Proteins of rat cerebellar white matter sampled by on-tissue micro-digestion [1-195 of 4894]

A rat brain section was imaged by MALDI mass spectrometry, and its signals were grouped into spatial clusters. One cluster, the white matter of the cerebellum, was digested in place with printed trypsin droplets, and the peptides were extracted from the surface for LC-MS/MS. Cerebellar white matter consists mainly of myelinated axons, including those of Purkinje cells leaving the cortex, together with oligodendrocytes and astrocytes.

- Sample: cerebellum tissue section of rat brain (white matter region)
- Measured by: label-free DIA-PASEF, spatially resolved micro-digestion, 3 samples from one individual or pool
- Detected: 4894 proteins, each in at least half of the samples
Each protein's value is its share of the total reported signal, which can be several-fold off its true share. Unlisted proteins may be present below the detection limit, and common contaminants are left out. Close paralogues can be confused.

- Nefl – Neurofilament light polypeptide | 2.3%
- Mbp – Myelin basic protein | 2.2%
- Atp1a3 – Sodium/potassium-transporting ATPase subunit alpha-3 | 1.6%
- Hbb-b1 | 1.6%
- Gapdh – Glyceraldehyde-3-phosphate dehydrogenase | 1.3%
- Atp5f1a – ATP synthase F(1) complex subunit alpha, mitochondrial | 1.3%
- Hba-a1 – Hemoglobin alpha, adult chain 3 | 1.2%
- Tubb5 – Tubulin beta-5 chain | 1.1%
- Mdh1 – Malate dehydrogenase, cytoplasmic | 1.1%
- Ldhb – L-lactate dehydrogenase B chain | 1%
- H1-4 – Histone H1.4 | 1%
- Tuba8 – Tubulin alpha-8 chain | 0.99%
- Hbb – Hemoglobin subunit beta-1 | 0.93%
- Atp5f1b – ATP synthase F(1) complex catalytic subunit beta, mitochondrial | 0.89%
- Tubb4b – Tubulin beta-4B chain | 0.88%
- Ina – Alpha-internexin | 0.83%
- Pkm – Pyruvate kinase PKM | 0.82%
- Plp1 – Myelin proteolipid protein | 0.79%
- Cnp – 2',3'-cyclic-nucleotide 3'-phosphodiesterase | 0.78%
- Gfap – Glial fibrillary acidic protein | 0.74%
- Pcp4 – Calmodulin regulator protein PCP4 | 0.71%
- Pebp1 – Phosphatidylethanolamine-binding protein 1 | 0.67%
- Nefm – Neurofilament medium polypeptide | 0.64%
- ENSRNOG00000070725 – Tubulin alpha chain | 0.63%
- Aco2 – Aconitate hydratase, mitochondrial | 0.62%
- Tubb3 – Tubulin beta-3 chain | 0.62%
- Ckb – Creatine kinase B-type | 0.61%
- Ywhae – 14-3-3 protein epsilon | 0.6%
- Hsp90ab1 – Heat shock protein HSP 90-beta | 0.59%
- Pcp2 – Purkinje cell protein 2 | 0.58%
- Nefh – Neurofilament heavy polypeptide | 0.54%
- Tuba4a – Tubulin alpha-4A chain | 0.54%
- Hbb | 0.54%
- Cs – Citrate synthase, mitochondrial | 0.54%
- Hint1 – Adenosine 5'-monophosphoramidase HINT1 | 0.54%
- Gnao1 – Guanine nucleotide-binding protein G(o) subunit alpha | 0.53%
- Actb/Actg1 – Actin, cytoplasmic 1 | 0.5%
- Calb1 – Calbindin | 0.49%
- Cox4i1 – Cytochrome c oxidase subunit 4 isoform 1, mitochondrial | 0.48%
- Tubb2a – Tubulin beta-2A chain | 0.46%
- Atp1a2 – Sodium/potassium-transporting ATPase subunit alpha-2 | 0.41%
- Atp1a1 – Sodium/potassium-transporting ATPase subunit alpha-1 | 0.41%
- Ndrg2 – Protein NDRG2 | 0.4%
- Eef1a2 – Elongation factor 1-alpha 2 | 0.4%
- Qdpr – Dihydropteridine reductase | 0.39%
- Ywhaz – 14-3-3 protein zeta/delta | 0.37%
- Cox5a – Cytochrome c oxidase subunit 5A, mitochondrial | 0.37%
- Sh3gl2 – Endophilin-A1 | 0.35%
- Pygb – Glycogen phosphorylase, brain form | 0.35%
- Stxbp1 – Syntaxin-binding protein 1 | 0.34%
- Got2 – Aspartate aminotransferase, mitochondrial | 0.33%
- Cplx1 – Complexin-1 | 0.32%
- Hspa8 – Heat shock cognate 71 kDa protein | 0.32%
- Aldoa – Fructose-bisphosphate aldolase A | 0.32%
- Aldoc – Fructose-bisphosphate aldolase C | 0.31%
- Tuba1a – Tubulin alpha-1A chain | 0.31%
- Slc25a4 – ADP/ATP translocase 1 | 0.3%
- Prdx2 – Peroxiredoxin-2 | 0.28%
- Mdh2 – Malate dehydrogenase, mitochondrial | 0.28%
- Pgk1 – Phosphoglycerate kinase 1 | 0.28%
- Park7 – Parkinson disease protein 7 homolog | 0.28%
- Atp1b1 – Sodium/potassium-transporting ATPase subunit beta-1 | 0.28%
- Sncb – Beta-synuclein | 0.27%
- Dnm1 – Dynamin-1 | 0.27%
- Prdx5 – Peroxiredoxin-5, mitochondrial | 0.27%
- Map1b – Microtubule-associated protein 1B | 0.26%
- Prdx4 – Peroxiredoxin-4 | 0.26%
- Tmpo | 0.26%
- Nme1 – Nucleoside diphosphate kinase A | 0.25%
- Dpysl2 – Dihydropyrimidinase-related protein 2 | 0.25%
- Gdi1 – Rab GDP dissociation inhibitor alpha | 0.24%
- Ywhag – 14-3-3 protein gamma | 0.24%
- Ca8 – Carbonic anhydrase-related protein | 0.24%
- Atp5f1d – ATP synthase F(1) complex subunit delta, mitochondrial | 0.24%
- Got1 – Aspartate aminotransferase, cytoplasmic | 0.24%
- Cltc – Clathrin heavy chain 1 | 0.24%
- Hsp90aa1 – Heat shock protein HSP 90-alpha | 0.23%
- Cfl1 – Cofilin-1 | 0.23%
- Abat – 4-aminobutyrate aminotransferase, mitochondrial | 0.22%
- Tubb4a – Tubulin beta chain | 0.22%
- Cox5b – Cytochrome c oxidase subunit 5B, mitochondrial | 0.22%
- Hspe1 – 10 kDa heat shock protein, mitochondrial | 0.22%
- Auh – Methylglutaconyl-CoA hydratase, mitochondrial | 0.22%
- Stx1b – Syntaxin-1B | 0.22%
- Vat1 – Synaptic vesicle membrane protein VAT-1 homolog | 0.22%
- Hspd1 – 60 kDa heat shock protein, mitochondrial | 0.22%
- Uqcrc2 – Cytochrome b-c1 complex subunit 2, mitochondrial | 0.22%
- Camk2b – Calcium/calmodulin-dependent protein kinase type II subunit beta | 0.21%
- COX2 | 0.21%
- Pvalb – Parvalbumin alpha | 0.21%
- Pdha1 – Pyruvate dehydrogenase E1 component subunit alpha, somatic form, mitochondrial | 0.21%
- Nsf – Vesicle-fusing ATPase | 0.21%
- H2bc1 – Histone H2B type 1-A | 0.2%
- Idh3a – Isocitrate dehydrogenase [NAD] subunit alpha, mitochondrial | 0.2%
- Atp5pb – ATP synthase peripheral stalk subunit b, mitochondrial | 0.2%
- Vdac2 – Non-selective voltage-gated ion channel VDAC2 | 0.2%
- Vdac1 – Non-selective voltage-gated ion channel VDAC1 | 0.2%
- Glud1 – Glutamate dehydrogenase 1, mitochondrial | 0.19%
- Sirt2 – NAD-dependent protein deacetylase sirtuin-2 | 0.19%
- Ndufa4 – Cytochrome c oxidase subunit NDUFA4 | 0.18%
- Prdx6 – Peroxiredoxin-6 | 0.18%
- Map6 – Microtubule-associated protein 6 | 0.18%
- Syn1 – Synapsin-1 | 0.17%
- Cyc1 – Cytochrome c1, heme protein, mitochondrial | 0.17%
- Csrp1 – Cysteine and glycine-rich protein 1 | 0.17%
- Atp5f1c – ATP synthase F(1) complex subunit gamma, mitochondrial | 0.17%
- Atp1b2 – Sodium/potassium-transporting ATPase subunit beta-2 | 0.17%
- Atp6v1b2 – V-type proton ATPase subunit B, brain isoform | 0.16%
- Atp2b2 – Plasma membrane calcium-transporting ATPase 2 | 0.16%
- Pdhb – Pyruvate dehydrogenase E1 component subunit beta, mitochondrial | 0.16%
- Mapt – Microtubule-associated protein tau | 0.16%
- Map1a – Microtubule-associated protein 1A | 0.16%
- Uqcrfs1 – Cytochrome b-c1 complex subunit Rieske, mitochondrial | 0.16%
- Ak1 – Adenylate kinase isoenzyme 1 | 0.16%
- Atp5po – ATP synthase peripheral stalk subunit OSCP, mitochondrial | 0.16%
- Vdac3 – Non-selective voltage-gated ion channel VDAC3 | 0.16%
- Acot7 – Cytosolic acyl coenzyme A thioester hydrolase | 0.16%
- Ndufv2 – NADH dehydrogenase [ubiquinone] flavoprotein 2, mitochondrial | 0.16%
- Sptbn1 – Spectrin beta chain | 0.16%
- Uchl1 – Ubiquitin carboxyl-terminal hydrolase isozyme L1 | 0.15%
- Sh3pxd2a – SH3 and PX domain-containing protein 2A | 0.15%
- Ywhah – 14-3-3 protein eta | 0.14%
- Pfn1 – Profilin-1 | 0.14%
- Stmn1 – Stathmin | 0.14%
- Ube2n – Ubiquitin-conjugating enzyme E2 N | 0.14%
- Atp6v1h – V-type proton ATPase subunit H | 0.14%
- Gsto1 – Glutathione S-transferase omega-1 | 0.14%
- Gja1 – Gap junction alpha-1 protein | 0.14%
- Sptan1 – Spectrin alpha chain, non-erythrocytic 1 | 0.14%
- Phb1 – Prohibitin 1 | 0.14%
- Ppp2r1a – Protein phosphatase 2 (Formerly 2A), regulatory subunit A (PR 65), alpha isoform, isoform CRA_a | 0.14%
- Bcas1 – Breast carcinoma-amplified sequence 1 homolog | 0.13%
- Capza2 – F-actin-capping protein subunit alpha-2 | 0.13%
- Prdx1 – Peroxiredoxin-1 | 0.13%
- Tufm – Elongation factor Tu, mitochondrial | 0.13%
- Ahcyl1 – S-adenosylhomocysteine hydrolase-like protein 1 | 0.13%
- Slc6a11 – Sodium- and chloride-dependent GABA transporter 3 | 0.13%
- H2ac25 – Histone H2A type 3 | 0.13%
- Phgdh – D-3-phosphoglycerate dehydrogenase | 0.12%
- Dbi – Acyl-CoA-binding protein | 0.12%
- Ckmt1 – Creatine kinase U-type, mitochondrial | 0.12%
- Hbb-b1 – Beta-glo | 0.12%
- Slc25a5 – ADP/ATP translocase 2 | 0.12%
- S100b – Protein S100-B | 0.12%
- Atp5me – ATP synthase F(0) complex subunit e, mitochondrial | 0.12%
- Septin8 – Septin-8 | 0.12%
- Gstm5 – Glutathione S-transferase Mu 5 | 0.12%
- Glul – Glutamine synthetase | 0.12%
- Atp6v1a – V-type proton ATPase catalytic subunit A | 0.11%
- Uqcrc1 – Cytochrome b-c1 complex subunit 1, mitochondrial | 0.11%
- Bin1 – Myc box-dependent-interacting protein 1 | 0.11%
- Ndufs3 – NADH dehydrogenase [ubiquinone] iron-sulfur protein 3, mitochondrial | 0.11%
- Gnai2 – Guanine nucleotide-binding protein G(i) subunit alpha-2 | 0.11%
- Uqcrb – Cytochrome b-c1 complex subunit 7 | 0.11%
- Ndufs1 – NADH-ubiquinone oxidoreductase 75 kDa subunit, mitochondrial | 0.11%
- Map2 – Microtubule-associated protein 2 | 0.11%
- Eef1g – Elongation factor 1-gamma | 0.11%
- Syn2 – Synapsin-2 | 0.11%
- Vcp – Transitional endoplasmic reticulum ATPase | 0.11%
- Ldha – L-lactate dehydrogenase A chain | 0.11%
- Hspa4l – Heat shock 70 kDa protein 4L | 0.11%
- Anxa6 – Annexin A6 | 0.1%
- Snap25 – Synaptosomal-associated protein 25 | 0.1%
- Pc – Pyruvate carboxylase, mitochondrial | 0.1%
- Cycs – Cytochrome c, somatic | 0.1%
- Sod2 – Superoxide dismutase [Mn], mitochondrial | 0.1%
- Ndufa13 – NADH dehydrogenase [ubiquinone] 1 alpha subcomplex subunit 13 | 0.1%
- Atp6v1e1 – V-type proton ATPase subunit E 1 | 0.1%
- Stip1 – Stress-induced-phosphoprotein 1 | 0.1%
- Gnb1 – Guanine nucleotide-binding protein G(I)/G(S)/G(T) subunit beta-1 | 0.1%
- Hnrnpa2b1 – Heterogeneous nuclear ribonucleoproteins A2/B1 | 0.1%
- Rtn4 – Reticulon-4 | 0.1%
- Cmpk1 – UMP-CMP kinase | 0.1%
- Tppp – Tubulin polymerization-promoting protein | 0.1%
- Mapk1 – Mitogen-activated protein kinase 1 | 0.099%
- Slc4a4 – Electrogenic sodium bicarbonate cotransporter 1 | 0.098%
- Itpr1 – Inositol 1,4,5-trisphosphate-gated calcium channel ITPR1 | 0.098%
- Ap2m1 – AP-2 complex subunit mu | 0.097%
- Apoe – Apolipoprotein E | 0.096%
- Pacsin1 – Protein kinase C and casein kinase substrate in neurons protein 1 | 0.096%
- Atp6v0d1 – V-type proton ATPase subunit | 0.095%
- Dpysl4 – Dihydropyrimidinase-related protein 4 | 0.095%
- Pdia3 – Protein disulfide-isomerase A3 | 0.093%
- Pfkm – ATP-dependent 6-phosphofructokinase, muscle type | 0.093%
- Q63011 – Zero beta-globin | 0.093%
- Gnaq – Guanine nucleotide-binding protein G(q) subunit alpha | 0.093%
- Hk1 – Hexokinase-1 | 0.093%
- Hspa12a – Heat shock 70 kDa protein 12A | 0.092%
- Fh – Fumarate hydratase, mitochondrial | 0.092%
- Gpi – Glucose-6-phosphate isomerase | 0.092%
- Ndufb11 – NADH dehydrogenase [ubiquinone] 1 beta subcomplex subunit 11, mitochondrial | 0.091%
- Immt – MICOS complex subunit Mic60 | 0.091%
- Rab10 – Ras-related protein Rab-10 | 0.09%
- Etfa – Electron transfer flavoprotein subunit alpha, mitochondrial | 0.089%
- Arpc4 – Actin-related protein 2/3 complex subunit 4 | 0.089%

The list is led by the neurofilament light chain and myelin basic protein, with the other neurofilament subunits, alpha-internexin, proteolipid protein and CNPase close behind, as expected for a tract of myelinated axons. Calbindin and Pcp2 likely come from Purkinje cell axons running through this region. Hemoglobin ranks high because blood remains in the tissue. Values are each protein's share of total intensity, not amounts. The three replicates are technical repeats from one section of a single animal.